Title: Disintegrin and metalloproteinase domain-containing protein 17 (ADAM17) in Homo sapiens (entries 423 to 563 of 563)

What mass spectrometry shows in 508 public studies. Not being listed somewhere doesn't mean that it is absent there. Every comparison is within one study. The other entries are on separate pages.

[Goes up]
  DON plus prostratin vs untreated [human U937 promonocytic cells]: 1.4-fold (n=3)

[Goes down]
  22Rv1 prostate cancer cells vs benign RWPE-1 cells, both in MEM [human 22Rv1 prostate cancer cells vs human RWPE-1 benign prostate epithelial cells]: 1.9-fold (n=3)
  thalidomide-degrader-resistant vs parental [human A1847 ovarian cancer cells]: 2-fold (n=4)
  CR-1-31-B (10 nM, 36 h) vs DMSO [human A375 melanoma cells]: 1.8-fold (n=4)
  SARS-CoV-2 infection (24 h) vs uninfected [human A549-ACE2 cells]: 1.3-fold (n=2)
  EBV infection (2 days) vs uninfected [primary B cells isolated from human peripheral blood and cultured]: 1.5-fold (n=3)
  SARS-CoV-2 infection vs mock, both vehicle-treated [primary normal human bronchial epithelial cells (NHBE) grown in culture]: 1.7-fold (n=6)
  SARS-CoV-2 infection (24 h) vs mock [human Calu-3 cells]: 1.6-fold (n=3)
  day 43 vs day 0 of differentiation [human cerebral organoids derived from stem cells]: 1.4-fold (n=4)
  day 70 vs day 0 of differentiation [human cerebral organoids derived from stem cells]: 1.8-fold (n=4)
  day 120 vs day 0 of differentiation [human cerebral organoids derived from stem cells]: 1.6-fold (n=4)
  cortical organoids (IDMA medium) vs undifferentiated iPSCs [10-week cortical organoids differentiated from human induced pluripotent stem cells vs human induced pluripotent stem cells (UCLiOO017-A-1 line)]: quantified only in iPSC (n=3)
  leader vs follower subpopulation [conditioned medium of human H1299 leader subpopulation cells vs conditioned medium of human H1299 follower subpopulation cells]: 4.1-fold (n=4)
  14 days of differentiation (PBS) vs undifferentiated [human neural stem cells differentiated in culture for 14 days vs human neural stem cells in culture]: 1.6-fold (n=3)
  rosiglitazone vs solvent control [adipocytes differentiated in culture from stromal vascular fraction cells of human subcutaneous adipose tissue]: 1.7-fold (n=7)
  3D bioreactor vs 2D plate culture, exomeres [conditioned medium of human DiFi colorectal cancer cells]: quantified only in Exomere 2D (n=3)
  polychromatophilic stage vs late basophilic stage [FACS-sorted erythroid cells from in vitro differentiation of human CD34+ hematopoietic stem and progenitor cells]: 1.6-fold (n=4)
  indisulam (24 h) vs DMSO [human HCT116 cells]: 2.1-fold (n=6)
  BI03058451 (1 µM, 24 h) vs DMSO [human HEK293 cells]: 1.3-fold (n=3)
  CC-885 (1 µM, 24 h) vs DMSO [human HEK293 cells]: 1.3-fold (n=3)
  DMAC1 knockout vs wild type [human HEK293T cells]: quantified only in wild type (n=3)
  0.2 mM CoCl2 (24 h) vs untreated [human HEK293T cells]: 1.7-fold (n=3)
  vaccinia virus infection (18 h) vs mock [human HFFF-TERT fibroblasts, cell-surface glycoprotein enrichment]: 2.5-fold (n=2)
  anti-ADAM17 antibody D1(A12) vs untreated, in cells infected with HCMV lacking UL148 and UL148D [cell surface of human HF-TERT fibroblasts infected with HCMV for 72 h]: 2.9-fold (n=2)
  MERS-CoV infection (24 h) vs mock [human Huh7 hepatoma cells]: 1.3-fold (n=3)
  Ngn2-induced neurons (18 days) vs hiPSCs [human hiPSC-derived Ngn2-induced neurons vs human hiPSCs]: 2.7-fold (n=2)
  day 6 vs day 0 of neuronal differentiation [H9 human embryonic stem cells differentiating into induced neurons by NGN2 induction]: 1.3-fold (n=2)
  day 8 vs day 0 of neuronal differentiation [H9 human embryonic stem cells differentiating into induced neurons by NGN2 induction]: 1.5-fold (n=2)
  day 10 vs day 0 of neuronal differentiation [H9 human embryonic stem cells differentiating into induced neurons by NGN2 induction]: 1.6-fold (n=2)
  day 12 vs day 0 of neuronal differentiation [H9 human embryonic stem cells differentiating into induced neurons by NGN2 induction]: 1.6-fold (n=2)
  day 7 of neuronal induction vs undifferentiated iPSCs [human iPSC-derived cells carrying doxycycline-inducible NGN2, cultured feeder-free]: 3.7-fold (n=3)
  day 14 of neuronal induction vs undifferentiated iPSCs [human iPSC-derived cells carrying doxycycline-inducible NGN2, cultured feeder-free]: 3.6-fold (n=3)
  iPSC 201B7 vs parental dermal fibroblasts [human induced pluripotent stem cells 201B7 vs human dermal fibroblasts HDF1388 in culture]: 2-fold (n=3)
  JC polyomavirus infection (day 28) vs mock infection [small extracellular vesicles from the supernatant of human iPSC-derived astrocytes]: 1.8-fold (n=4)
  day 7 of neuronal differentiation vs undifferentiated iPSCs [human KOLF2.1J iPSCs differentiated into neurons in culture]: 1.6-fold (n=5)
  day 10 of neuronal differentiation vs undifferentiated iPSCs [human KOLF2.1J iPSCs differentiated into neurons in culture]: 2.5-fold (n=5)
  day 14 of neuronal differentiation vs undifferentiated iPSCs [human KOLF2.1J iPSCs differentiated into neurons in culture]: 3-fold (n=5)
  day 21 of neuronal differentiation vs undifferentiated iPSCs [human KOLF2.1J iPSCs differentiated into neurons in culture]: 3.1-fold (n=5)
  day 28 of neuronal differentiation vs undifferentiated iPSCs [human KOLF2.1J iPSCs differentiated into neurons in culture]: 2.7-fold (n=5)
  LNCaP prostate cancer cells vs benign RWPE-1 cells, both in MEM [human LNCaP prostate cancer cells vs human RWPE-1 benign prostate epithelial cells]: 2.1-fold (n=3)
  tamoxifen-resistant (TAMR) vs parental, both serum-starved and unstimulated [human MCF7 breast cancer cells]: 2.1-fold (n=3)
  tamoxifen-resistant (TAMR) cells with 4-hydroxytamoxifen vs parental cells in normal medium [human MCF7 breast cancer cells]: 1.5-fold (n=3)
  100 nM crenolanib vs DMSO control [human MOLM-14 acute myeloid leukemia cells]: 1.4-fold (n=3)
  interferon gamma (M1 polarisation) vs M-CSF-only control [surface proteins of human monocyte-derived macrophages differentiated in culture from CD14+ blood monocytes]: 1.9-fold (n=2)
  interleukin-4 (M2a polarisation) vs M-CSF-only control [surface proteins of human monocyte-derived macrophages differentiated in culture from CD14+ blood monocytes]: 2.4-fold (n=2)
  crenolanib vs PDGFB [conditioned medium of human pancreatic stellate cells]: 1.7-fold (n=3)
  signet ring carcinoma cells vs non-cancerous epithelial cells [laser-microdissected cells from formalin-fixed prostate tissue of a patient with signet ring cell carcinoma]: 1.7-fold (n=3)
  KSFM vs MEM culture medium in RWPE-1 cells [human RWPE-1 benign prostate epithelial cells]: 1.5-fold (n=3)
  day 60 vs day 40 [intact dorsal forebrain-enriched telencephalic organoids grown from human H9 embryonic stem cells]: 1.3-fold (n=3)
  MVA infection (12 h) vs mock-infected (12 h) [PMA-differentiated human THP-1 macrophages]: 1.3-fold (n=2)
  MVA infection with cytosine arabinoside (12 h) vs mock-infected (12 h) [PMA-differentiated human THP-1 macrophages]: 1.4-fold (n=2)
  olaparib vs DMSO, both ARH3 knockout with 90 min H2O2 [chromatin fraction of human U2OS ARH3 knockout cells]: 1.6-fold (n=4)

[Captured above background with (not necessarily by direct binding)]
  HA-calnexin pull-down vs HA tag alone, mock-infected [anti-HA pull-downs from human A549 cells constitutively expressing HA-tagged proteins]: quantified only in CNX mock (n=4)
  HA-SARS-CoV-2 ORF3 pull-down vs control pull-down [anti-HA pull-downs from human A549 cells expressing HA-tagged viral proteins]: quantified only in SARS2 ORF3 (n=4)
  CD9-TurboID vs cytosolic TurboID, 30 min biotin [streptavidin pull-downs of biotinylated proteins from CD9-knockout human A549 lung epithelial cells]: quantified only in CD9 uninfected 30 min (n=3)
  CD9-TurboID vs cytosolic TurboID, 60 min biotin [streptavidin pull-downs of biotinylated proteins from CD9-knockout human A549 lung epithelial cells]: quantified only in CD9 uninfected 60 min (n=3)
  CD9-TurboID vs cytosolic TurboID, 240 min biotin [streptavidin pull-downs of biotinylated proteins from CD9-knockout human A549 lung epithelial cells]: quantified only in CD9 uninfected 240 min (n=3)
  anti-PD-L1 proximity biotinylation pull-down vs IgG1 isotype control [streptavidin pull-downs of surface proximity-biotinylated proteins from human BLM melanoma cells]: 3.2-fold (n=3)
  furan-biotin BF with NBS oxidation vs DMSO only [avidin pull-downs from cultured human epithelial cells surface-labelled on ice]: quantified only in BF + NBS (n=3)
  wild-type iRhom2-3xHA pull-down vs GFP control [anti-HA immunoprecipitates from human HEK293 cells stably expressing GFP or HA-tagged mouse iRhom2]: quantified only in wild-type iRhom2 (n=3)
  ALFA-calnexin pull-down vs empty vector pull-down [anti-ALFA pull-downs from human HEK293T CNX knockout cells]: quantified only in ALFA-CNX (n=3)
  biotinylated glycoproteins vs non-biotinylated background, parental cells [culture medium of human 293T cells]: quantified only in PAR secretome (n=4)
  biotinylated glycoproteins vs non-biotinylated background, TECPR2 mutant cells [culture medium of human 293T cells]: quantified only in MUT secretome (n=4)
  biotinylated glycoproteins vs non-biotinylated background, parental cells [cell surface of human 293T cells]: 68-fold (n=4)
  biotinylated glycoproteins vs non-biotinylated background, TECPR2 mutant cells [cell surface of human 293T cells]: 59-fold (n=4)
  TurboID-TMEM120A vs TurboID-NES [streptavidin pull-downs from ER membrane fractions of human HEK293T cells treated with oleic acid]: 31-fold (n=3)
  anti-G9a pull-down vs control IgG pull-down [immunoprecipitates from human induced pluripotent stem cells]: 2.3-fold (n=3, technical repeats)
  galectin-9 IP vs isotype IgG IP [anti-galectin-9 immunoprecipitates from human monocyte-derived dendritic cells vs anti-IgG isotype control immunoprecipitates from human monocyte-derived dendritic cells]: quantified only in Gal9 IP (n=3)
  Ac4GalNAz-labelled pull-down vs vehicle (DMSO) pull-down [streptavidin pull-downs of newly synthesized extracellular matrix proteins from human NCI-H358 lung carcinoma cells grown in decellularized rat lung scaffolds]: quantified only in scaffold Ac4GalNAz (n=3)
  Ac4GalNAz-labelled pull-down vs vehicle (DMSO) pull-down [streptavidin pull-downs of newly synthesized extracellular matrix proteins from human NCI-H358 lung carcinoma cell tumoroids]: quantified only in tumoroid Ac4GalNAz (n=4)
  HILPDA-TurboID pull-down vs NES-TurboID pull-down [streptavidin pull-downs from human RCC4 clear cell renal carcinoma cells expressing TurboID fusions]: quantified only in HILPDA bait (n=2)
  basolateral biotinylated pull-down vs non-biotinylated background [NeutrAvidin pull-downs from polarized human T84 cell monolayers on transwell inserts]: 7.7-fold (n=4)
  endocytosed biotinylated capture vs control capture, hypoxia [streptavidin pull-downs from human U87MG glioma cells]: quantified only in Endocytosed hypoxia (n=3)

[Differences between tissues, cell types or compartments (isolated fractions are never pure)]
  blood outgrowth endothelial cells vs umbilical vein endothelial cells, both untreated [Homo sapiens]: 1.6-fold higher (n=3)
  P1 subpopulation vs unfractionated bulk sEVs [Homo sapiens cardiac progenitor cells extracellular vesicles]: 1.8-fold higher (n=4)
  P1 vs P2 subpopulation [small extracellular vesicles from human cardiac progenitor cell cultures, SEC-separated]: 2-fold higher (n=4)
  membrane/organelle fraction vs cytosol, resting cells [Homo sapiens CD4+ T cells]: 2.7-fold higher (n=3)
  isolated cerebral vessels vs bulk cortical tissue [cortical brain tissue of healthy adult humans]: 7.6-fold higher (n=4)
  heavy EVs vs small EVs [conditioned medium of human DiFi colorectal cancer cells grown in a 3D hollow-fiber bioreactor]: 10-fold lower (n=4)
  non-vesicular fraction vs small EVs [conditioned medium of human DiFi colorectal cancer cells grown in a 3D hollow-fiber bioreactor]: quantified only in Small EVs (n=4)
  FOXJ1-positive vs FOXJ1-negative epithelium [laser-microdissected epithelial cells from human fallopian tube lesions and high-grade serous carcinoma]: 1.7-fold lower (n=25)
  plasma membrane vs crude membrane in HBMEC/ciB cells [Homo sapiens HBMEC/ciB cells]: 1.7-fold higher (n=3)
  plasma membrane vs crude membrane in hCMEC/D3 cells [Homo sapiens hCMEC/D3 cells]: 1.7-fold higher (n=3)
  immortalized HCMEC/D3 cells vs primary HBMVEC [Homo sapiens]: 3.3-fold lower (n=3)
  microsomes vs cell lysate [human HEK293T cells expressing cleavable epitope-tagged REEP5]: 2.8-fold higher (n=3)
  microsomes vs cell lysate [human HEK293T cells expressing cleavable epitope-tagged SEC61b]: 1.7-fold higher (n=3)
  hepatic stellate cells vs hepatocytes [Homo sapiens]: quantified only in Stellate cells (n=3)
  RKO cells vs iPSCs [Homo sapiens]: 1.4-fold lower (n=3)
  RS4;11 B-ALL cells vs EBV B lymphoblastoid cells [Homo sapiens cell surface]: 2.4-fold higher (n=3)
  small extracellular vesicles vs cell lysate [human SW480 colorectal cancer cells]: quantified only in SW480 sEV (n=3)
  small extracellular vesicles vs cell lysate [human SW620 colorectal cancer cells]: quantified only in SW620 sEV (n=3)
  fibroblast-like synoviocytes vs mesenchymal stromal cells [Homo sapiens]: 3.1-fold higher (n=5)
  extracellular vesicles vs whole cell lysate [Homo sapiens trophectoderm stem cells]: 14-fold higher (n=6)

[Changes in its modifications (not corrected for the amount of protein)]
  K810 acetylation (P78536): HDAC3 knockout with catalytically inactive HDAC3 vs wild type [human HAP1 cells]: 1.6-fold higher (n=3)
  S718 phosphorylation (P78536): 10% serum (10 min) vs untreated [human DLD-1 cells]: 3.5-fold lower (n=4)
  S747 phosphorylation (P78536): 10% serum (10 min) vs untreated [human cardiac myocytes (HCM) in culture]: 5-fold higher (n=4)
  S767 phosphorylation (P78536): vvDD-IL2 vaccinia virus infection vs mock [human PANC-1 pancreatic carcinoma cells]: 1.5-fold lower (n=4)
  S770 phosphorylation (P78536): 30 min anti-IgM stimulation vs unstimulated, both with DMSO solvent [human BL-2 Burkitt lymphoma cells]: 2-fold higher (n=2)
  S770 phosphorylation (P78536): vvDD-IL2 vaccinia virus infection vs mock [human PANC-1 pancreatic carcinoma cells]: 1.5-fold lower (n=4)
  S785 phosphorylation (P78536): 30 min anti-IgM stimulation vs unstimulated, both with DMSO solvent [human BL-2 Burkitt lymphoma cells]: 4.5-fold higher (n=2)
  S785 phosphorylation (P78536): 10% serum (10 min) vs untreated [human cardiac myocytes (HCM) in culture]: 340-fold higher (n=4)
  S785 phosphorylation (P78536): 10% serum (10 min) vs untreated [human DLD-1 cells]: 210-fold higher (n=4)
  S785 phosphorylation (P78536): 10% serum (10 min) vs untreated [human ML-1 cells]: 11-fold higher (n=4)
  S785 phosphorylation (P78536): SCF (8 min) vs untreated [human skin-derived mast cells cultured from skin]: quantified only in SCF 8 min (n=3)
  S785 phosphorylation (P78536): SCF (30 min) vs untreated [human skin-derived mast cells cultured from skin]: quantified only in SCF 30 min (n=3)
  S785 phosphorylation (P78536): SCF (8 min) vs untreated [human skin-derived mast cells cultured from foreskin tissue]: quantified only in SCF 8 min (n=3)
  S785 phosphorylation (P78536): SCF (30 min) vs untreated [human skin-derived mast cells cultured from foreskin tissue]: quantified only in SCF 30 min (n=3)
  S786 phosphorylation (P78536): vvDD-IL2 vaccinia virus infection vs mock [human PANC-1 pancreatic carcinoma cells]: 1.4-fold lower (n=4)
  S791 phosphorylation (P78536): 30 min anti-IgM stimulation vs unstimulated, both with DMSO solvent [human BL-2 Burkitt lymphoma cells]: 3-fold lower (n=2)
  S791 phosphorylation (P78536): CRP-XL (10 µg/ml, 5 min) vs resting [washed blood platelets from healthy adult volunteers]: 4-fold lower (n=5)
  S791 phosphorylation (P78536): 10% serum (10 min) vs untreated [human cardiac myocytes (HCM) in culture]: 1.7-fold lower (n=4)
  S791 phosphorylation (P78536): Salmonella infection (30 min) vs uninfected [human HCT116 cells]: 1.8-fold lower (n=3)
  S791 phosphorylation (P78536): Salmonella infection for 2 h vs 30 min [human HCT116 cells]: 1.8-fold higher (n=3)
  S791 phosphorylation (P78536): calcium ionophore-derived EVs (30 min) vs PBS [human HMEC-1 microvascular endothelial cells]: 1.6-fold higher (n=3)
  S791 phosphorylation (P78536): 10% serum (10 min) vs untreated [human ML-1 cells]: 2.5-fold lower (n=4)
  S791 phosphorylation (P78536): cisplatin for 24 h vs untreated, V5-CT45 cells [human OVCAR5 ovarian cancer cells]: 2-fold lower (n=4)
  S791 phosphorylation (P78536): USP7 inhibitor (4 h) vs untreated [human retinal pigment epithelial cells]: 1.4-fold lower (n=2)
  S791 phosphorylation (P78536): okadaic acid vs untreated [human retinal pigment epithelial cells]: 1.4-fold lower (n=3)
  S791 phosphorylation (P78536): 2 µM rosiglitazone vs solvent control [differentiated human SGBS adipocytes at day 12]: 4.3-fold lower (n=4)
  S791 phosphorylation (P78536): differentiated adipocytes (solvent) vs preadipocytes [differentiated human SGBS adipocytes at day 12 vs human SGBS preadipocytes]: 10-fold higher (n=4)
  S791 phosphorylation (P78536): SCF (8 min) vs untreated [human skin-derived mast cells cultured from skin]: 2.5-fold lower (n=3)
  S791 phosphorylation (P78536): SCF (30 min) vs untreated [human skin-derived mast cells cultured from skin]: 2.5-fold lower (n=3)
  S791 phosphorylation (P78536): SCF (8 min) vs untreated [human skin-derived mast cells cultured from foreskin tissue]: 2.5-fold lower (n=3)
  S791 phosphorylation (P78536): SCF (30 min) vs untreated [human skin-derived mast cells cultured from foreskin tissue]: 2.5-fold lower (n=3)
  S791 phosphorylation (P78536): MRTX1257 (24 h) vs DMSO [human SW837 colorectal cancer cells]: 1.4-fold lower (n=4)
  S791 phosphorylation (P78536): MRTX1257 (72 h) vs DMSO [human SW837 colorectal cancer cells]: 1.7-fold lower (n=4)
  S803 phosphorylation (P78536): vvDD-IL2 vaccinia virus infection vs mock [human PANC-1 pancreatic carcinoma cells]: 1.9-fold higher (n=4)
  S819 phosphorylation (P78536): bFGF (50 ng/ml, 5 min) vs PBS, both with DMSO pretreatment [human D425 medulloblastoma cells]: 1.7-fold higher (n=3)
  T735 phosphorylation (P78536): 10% serum (10 min) vs untreated [human BT-474 cells]: 2.7-fold higher (n=4)
  T735 phosphorylation (P78536): 10% serum (10 min) vs untreated [human cardiac myocytes (HCM) in culture]: 2-fold higher (n=4)
  T735 phosphorylation (P78536): bFGF (50 ng/ml, 5 min) vs PBS, both with DMSO pretreatment [human D425 medulloblastoma cells]: 2.2-fold higher (n=3)
  T735 phosphorylation (P78536): bFGF (50 ng/ml, 5 min) vs PBS, both with Prostetin pretreatment [human D425 medulloblastoma cells]: 2.2-fold higher (n=3)
  T735 phosphorylation (P78536): 10% serum (10 min) vs untreated [human DLD-1 cells]: 2-fold higher (n=4)
  T735 phosphorylation (P78536): MRTX1257 (24 h) vs DMSO [human NCI-H358 lung cancer cells]: 1.5-fold lower (n=4)
  T735 phosphorylation (P78536): 10% serum (10 min) vs untreated [human HaCaT cells]: 5.6-fold higher (n=4)
  T735 phosphorylation (P78536): 10% serum (10 min) vs untreated [human HepG2 cells]: 3.4-fold higher (n=4)
  T735 phosphorylation (P78536): 10% serum (10 min) vs untreated [human ML-1 cells]: 2.7-fold higher (n=4)
  T735 phosphorylation (P78536): LB-100 (4 µM, 12 h) vs untreated [human SW-480 colorectal adenocarcinoma cells]: 2.6-fold higher (n=4)
  T735 phosphorylation (P78536): trametinib (1 µM, 2 h) vs DMSO [human WM239a melanoma cells stably expressing BRAF V600E]: 2.5-fold lower (n=4)
  T822 phosphorylation (P78536): brigatinib (2.5 µM, 1 h) vs untreated [human OVCAR-8 ovarian cancer cells]: 7-fold lower (n=3)
  T822 phosphorylation (P78536): brigatinib (2.5 µM, 24 h) vs untreated [human OVCAR-8 ovarian cancer cells]: 5.4-fold lower (n=3)